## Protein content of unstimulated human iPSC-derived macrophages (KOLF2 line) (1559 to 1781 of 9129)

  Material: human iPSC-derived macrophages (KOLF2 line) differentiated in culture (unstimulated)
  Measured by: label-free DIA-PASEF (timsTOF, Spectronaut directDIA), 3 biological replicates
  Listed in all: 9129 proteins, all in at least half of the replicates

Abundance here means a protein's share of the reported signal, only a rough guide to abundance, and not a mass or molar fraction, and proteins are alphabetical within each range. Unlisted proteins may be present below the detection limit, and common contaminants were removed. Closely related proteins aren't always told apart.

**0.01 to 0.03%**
gene,protein
ABCF1,ATP-binding cassette sub-family F member 1
ACAD8,"Isobutyryl-CoA dehydrogenase, mitochondrial"
ACOX1,Peroxisomal acyl-coenzyme A oxidase 1
AHSA1,Activator of 90 kDa heat shock protein ATPase homolog 1
AK6,Adenylate kinase isoenzyme 6
AMACR,Alpha-methylacyl-CoA racemase
ANP32E,Acidic leucine-rich nuclear phosphoprotein 32 family member E
API5,Apoptosis inhibitor 5
ARHGAP9,Rho GTPase-activating protein 9
ARHGEF2,Rho guanine nucleotide exchange factor 2
ASH1L,Histone-lysine N-methyltransferase ASH1L
ATAD3B,ATPase family AAA domain-containing protein 3B
BORCS5,BLOC-1-related complex subunit 5
BUB3,Mitotic checkpoint protein BUB3
BZW1,eIF5-mimic protein 2
C1QA,Complement C1q subcomponent subunit A
CAB39,Calcium-binding protein 39
CAMK2B,Calcium/calmodulin-dependent protein kinase type II subunit beta
CBFB,Core-binding factor subunit beta
CD300A,CMRF35-like molecule 8
CD53,Leukocyte surface antigen CD53
CD59,CD59 glycoprotein
CD84,SLAM family member 5
CDC5L,Cell division cycle 5-like protein
CDIPT,CDP-diacylglycerol--inositol 3-phosphatidyltransferase
CEP44,Centrosomal protein of 44 kDa
CISD2,CDGSH iron-sulfur domain-containing protein 2
COL3A1,Collagen alpha-1(III) chain
COLEC12,Collectin-12
COPS9,COP9 signalosome complex subunit 9
CYB5R3,NADH-cytochrome b5 reductase 3
DAZAP1,DAZ-associated protein 1
DCTN1,Dynactin subunit 1
DIABLO,Diablo IAP-binding mitochondrial protein
DIAPH1,Protein diaphanous homolog 1
DNAJC11,DnaJ homolog subfamily C member 11
DYNC1LI1,Cytoplasmic dynein 1 light intermediate chain 1
DYNLL2,"Dynein light chain 2, cytoplasmic"
EIF2AK2,"Interferon-induced, double-stranded RNA-activated protein kinase"
EIF3I,Eukaryotic translation initiation factor 3 subunit I
ERH,Enhancer of rudimentary homolog
EXOC4,Exocyst complex component 4
FCHSD1,F-BAR and double SH3 domains protein 1
FIS1,Mitochondrial fission 1 protein
FIZ1,Flt3-interacting zinc finger protein 1
FOLR2,Folate receptor beta
FUBP3,Far upstream element-binding protein 3
GALK1,Galactokinase
GCDH,"Glutaryl-CoA dehydrogenase, mitochondrial"
GFPT2,Glutamine--fructose-6-phosphate aminotransferase [isomerizing] 2
GK,Glycerol kinase
GNAQ,Guanine nucleotide-binding protein G(q) subunit alpha
GTF2F1,General transcription factor IIF subunit 1
H1-5,Histone H1.5
H2AZ1/H2AZ2,Histone H2A.Z
HARS1,"Histidine--tRNA ligase, cytoplasmic"
IPO7,Importin-7
ITGA1,Integrin alpha-1
ITGA2,Integrin alpha-2
ITGA4,Integrin alpha-4
ITPA,Inosine triphosphate pyrophosphatase
ITPR3,"Inositol 1,4,5-trisphosphate-gated calcium channel ITPR3"
IWS1,Protein IWS1 homolog
LIMS1,LIM and senescent cell antigen-like-containing domain protein 1
LITAF,Lipopolysaccharide-induced tumor necrosis factor-alpha factor
LRPAP1,Alpha-2-macroglobulin receptor-associated protein
MAPK14,Mitogen-activated protein kinase 14
MCM7,DNA replication licensing factor MCM7
MEAK7,MTOR-associated protein MEAK7
MFN2,Mitofusin-2
MOB4,MOB-like protein phocein
MRPL9,Large ribosomal subunit protein bL9m
MRPS35,Small ribosomal subunit protein mS35
NAA50,N-alpha-acetyltransferase 50
NCDN,Neurochondrin
NCEH1,Neutral cholesterol ester hydrolase 1
NDUFAF2,NADH dehydrogenase [ubiquinone] 1 alpha subcomplex assembly factor 2
NDUFAF3,NADH dehydrogenase [ubiquinone] 1 alpha subcomplex assembly factor 3
NDUFAF4,NADH dehydrogenase [ubiquinone] 1 alpha subcomplex assembly factor 4
NDUFB4,NADH dehydrogenase [ubiquinone] 1 beta subcomplex subunit 4
NGDN,Neuroguidin
NMT2,Glycylpeptide N-tetradecanoyltransferase 2
NPLOC4,Nuclear protein localization protein 4 homolog
NQO2,Ribosyldihydronicotinamide dehydrogenase [quinone]
NUDT16,U8 snoRNA-decapping enzyme
OTULIN,Ubiquitin thioesterase otulin
OXCT1,"Succinyl-CoA:3-ketoacid coenzyme A transferase 1, mitochondrial"
PADI2,Protein-arginine deiminase type-2
PAPSS1,Bifunctional 3'-phosphoadenosine 5'-phosphosulfate synthase 1
PCYT1A,Choline-phosphate cytidylyltransferase A
PDE12,"2',5'-phosphodiesterase 12"
PDHX,"Pyruvate dehydrogenase protein X component, mitochondrial"
PGAM5,"Serine/threonine-protein phosphatase PGAM5, mitochondrial"
PI4KB,Phosphatidylinositol 4-kinase beta
PPA1,Inorganic pyrophosphatase
PPIP5K2,Inositol hexakisphosphate and diphosphoinositol-pentakisphosphate kinase 2
PPM1B,Protein phosphatase 1B
PPP4C,Serine/threonine-protein phosphatase 4 catalytic subunit
PRPF40A,Pre-mRNA-processing factor 40 homolog A
PRPS2,Ribose-phosphate pyrophosphokinase 2
PSMB4,Proteasome subunit beta type-4
PSMD10,26S proteasome non-ATPase regulatory subunit 10
PTRH2,"Peptidyl-tRNA hydrolase 2, mitochondrial"
PYM1,Partner of Y14 and mago
RAB35,Ras-related protein Rab-35
RAB4B,Ras-related protein Rab-4B
RAB8B,Ras-related protein Rab-8B
RAB9A,Ras-related protein Rab-9A
RAD23B,UV excision repair protein RAD23 homolog B
RASA1,Ras GTPase-activating protein 1
RBM10,RNA-binding protein 10
RBM14,RNA-binding protein 14
RCC2,Protein RCC2
RCN3,Reticulocalbin-3
RNMT,mRNA cap guanine-N(7) methyltransferase
RPA3,Replication protein A 14 kDa subunit
RPL24,Large ribosomal subunit protein eL24
RPS27,Small ribosomal subunit protein eS27
RTCA,RNA 3'-terminal phosphate cyclase
SAMSN1,SAM domain-containing protein SAMSN-1
SARS2,"Serine--tRNA ligase, mitochondrial"
SCO1,"Protein SCO1 homolog, mitochondrial"
SCRN1,Secernin-1
SEC24B,Protein transport protein Sec24B
SELENOF,Selenoprotein F
SLC31A1,High affinity copper uptake protein 1
SNRPD2,Small nuclear ribonucleoprotein Sm D2
SNX27,Sorting nexin-27
SNX8,Sorting nexin-8
SOAT1,Sterol O-acyltransferase 1
SPP1,Osteopontin
SRP72,Signal recognition particle subunit SRP72
SRRM2,Serine/arginine repetitive matrix protein 2
STAT3,Signal transducer and activator of transcription 3
SUMO1,Small ubiquitin-related modifier 1
SYNGR2,Synaptogyrin-2
TECR,Very-long-chain enoyl-CoA reductase
TEX2,Testis-expressed protein 2
TRIP12,E3 ubiquitin-protein ligase TRIP12
TST,Thiosulfate sulfurtransferase
UACA,Uveal autoantigen with coiled-coil domains and ankyrin repeats
UBAC2,Ubiquitin-associated domain-containing protein 2
UFD1,Ubiquitin recognition factor in ER-associated degradation protein 1
USO1,General vesicular transport factor p115
VMA21,Vacuolar ATPase assembly integral membrane protein VMA21
VPS35L,VPS35 endosomal protein-sorting factor-like
VPS4B,Vacuolar protein sorting-associated protein 4B
WASHC2A,WASH complex subunit 2A
WBP2,WW domain-binding protein 2

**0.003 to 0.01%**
gene name,description
ACOX3,Peroxisomal acyl-coenzyme A oxidase 3
ACSF3,"Malonate--CoA ligase ACSF3, mitochondrial"
ADH5,Alcohol dehydrogenase class-3
AKT1,RAC-alpha serine/threonine-protein kinase
APOD,Apolipoprotein D
APOOL,MICOS complex subunit MIC27
ARHGEF6,Rho guanine nucleotide exchange factor 6
BPNT2,"Golgi-resident adenosine 3',5'-bisphosphate 3'-phosphatase"
CCDC93,Coiled-coil domain-containing protein 93
CRYBB1,Beta-crystallin B1
CSF1R,Macrophage colony-stimulating factor 1 receptor
CTBS,Di-N-acetylchitobiase
DEK,Protein DEK
DIS3,Exosome complex exonuclease RRP44
DOCK8,Dedicator of cytokinesis protein 8
DPP4,Dipeptidyl peptidase 4
DPY30,Protein dpy-30 homolog
DRG1,Developmentally-regulated GTP-binding protein 1
EIF2A,Eukaryotic translation initiation factor 2A
EIF3H,Eukaryotic translation initiation factor 3 subunit H
ERLIN1,Erlin-1
GATC,"Glutamyl-tRNA(Gln) amidotransferase subunit C, mitochondrial"
GCLC,Glutamate--cysteine ligase catalytic subunit
GIMAP4,GTPase IMAP family member 4
GIMAP5,GTPase IMAP family member 5
GON7,EKC/KEOPS complex subunit GON7
HGSNAT,Heparan-alpha-glucosaminide N-acetyltransferase
HIBCH,"3-hydroxyisobutyryl-CoA hydrolase, mitochondrial"
HSPA13,Heat shock 70 kDa protein 13
IL16,Pro-interleukin-16
IMPA1,Inositol monophosphatase 1
INA,Alpha-internexin
KHDRBS1,"KH domain-containing, RNA-binding, signal transduction-associated protein 1"
KLC1,Kinesin light chain 1
LAMTOR1,Ragulator complex protein LAMTOR1
LRRFIP1,Leucine-rich repeat flightless-interacting protein 1
LSM12,Protein LSM12
M6PR,Cation-dependent mannose-6-phosphate receptor
MRPL41,Large ribosomal subunit protein mL41
MRPS18A,Large ribosomal subunit protein mL66
MRPS27,Small ribosomal subunit protein mS27
NCSTN,Nicastrin
NDUFA9,"NADH dehydrogenase [ubiquinone] 1 alpha subcomplex subunit 9, mitochondrial"
NUP58,Nucleoporin p58/p45
PLPBP,Pyridoxal phosphate homeostasis protein
PLXND1,Plexin-D1
PMPCB,Mitochondrial-processing peptidase subunit beta
PPP6C,Serine/threonine-protein phosphatase 6 catalytic subunit
PSMB3,Proteasome subunit beta type-3
PTPA,Serine/threonine-protein phosphatase 2A activator
PTPN23,Tyrosine-protein phosphatase non-receptor type 23
PXN,Paxillin
RAB21,Ras-related protein Rab-21
RAB7B,Ras-related protein Rab-7b
RPE,Ribulose-phosphate 3-epimerase
RPL14,Large ribosomal subunit protein eL14
RPL28,Large ribosomal subunit protein eL28
S100A13,Protein S100-A13
SDSL,Serine dehydratase-like
SEC22B,Vesicle-trafficking protein SEC22b
SF3B2,Splicing factor 3B subunit 2
SIRPA,Tyrosine-protein phosphatase non-receptor type substrate 1
SLC25A19,Mitochondrial thiamine pyrophosphate carrier
SMC1A,Structural maintenance of chromosomes protein 1A
SNX9,Sorting nexin-9
TBC1D4,TBC1 domain family member 4
TIGAR,"Fructose-2,6-bisphosphatase TIGAR"
TIMP1,Metalloproteinase inhibitor 1
TKTL2,Transketolase-like protein 2
TMEM126A,Transmembrane protein 126A
UFSP2,Ufm1-specific protease 2
VPS33B,Vacuolar protein sorting-associated protein 33B
VPS41,Vacuolar protein sorting-associated protein 41 homolog
VPS52,Vacuolar protein sorting-associated protein 52 homolog